Saccharomyces cerevisiae PLB3 (Lysophospholipase 3)

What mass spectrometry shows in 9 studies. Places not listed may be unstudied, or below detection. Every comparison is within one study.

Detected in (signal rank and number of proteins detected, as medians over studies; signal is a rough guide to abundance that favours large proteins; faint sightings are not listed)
- colonies	#980 of 2500 (1 study)
- cultured cells	#2300 of 4100 (5 studies, 1300 to 2400)

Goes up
- tunicamycin (4 h) vs untreated — wild-type Saccharomyces cerevisiae cells grown in SCD medium — 52x (n=4)
- tunicamycin (2 h) vs untreated — wild-type Saccharomyces cerevisiae cells grown in SCD medium — 9.6x (n=4)
- tunicamycin (4 h) vs untreated, in rpn4 deletion cells — wild-type Saccharomyces cerevisiae cells grown in SCD medium — 13x (n=4)
- 42 °C for 60 min vs 25 °C, Hsf1-depleted Msn2/4-deleted cells — Saccharomyces cerevisiae cells — quantified only in Mutant pellet 42C (n=3)
- 37 °C for 60 min vs 25 °C, Hsf1-depleted Msn2/4-deleted cells — Saccharomyces cerevisiae cells — quantified only in Mutant pellet 37C (n=3)
- Hsf1 depletion with Msn2/Msn4 deletion vs wild type, at 42 °C for 60 min — Saccharomyces cerevisiae cells — 6x (n=3)
- 8 mM DTT (2 h) vs untreated — whole-cell homogenate of Saccharomyces cerevisiae (strain SSY122) cells grown in SCD medium — quantified only in DTT (n=3)
- 2 ug/ml tunicamycin (3 h) vs untreated — whole-cell homogenate of Saccharomyces cerevisiae (strain SSY122) cells grown in SCD medium — quantified only in tunicamycin (n=3)

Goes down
- whi2 deletion vs wild type — Saccharomyces cerevisiae P1 strain colonies grown 4 days on GMA medium — 2.4x (n=3)
- psr1 psr2 double deletion vs wild type — Saccharomyces cerevisiae P1 strain colonies grown 4 days on GMA medium — 2.5x (n=3)
- Zeocin vs untreated, in wild-type cells — whole-cell extract of alpha-factor G1-arrested Saccharomyces cerevisiae cells — 1.3x (n=3)
- oleate vs glucose as carbon source — whole cells of Saccharomyces cerevisiae strain BY4741 — 1.5x (n=4)